**Rattus norvegicus RGD1310209, Endosome-lysosome associated apoptosis and autophagy regulator 1**

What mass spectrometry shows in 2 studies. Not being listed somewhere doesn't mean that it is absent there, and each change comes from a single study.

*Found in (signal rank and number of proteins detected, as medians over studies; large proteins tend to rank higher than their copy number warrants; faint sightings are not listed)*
• spermatids [#760 of 4200 (1 study)]
• neurointermediate lobe of pituitary [#1000 of 7800 (1 study)]
• spermatocytes [#1000 of 4300 (1 study)]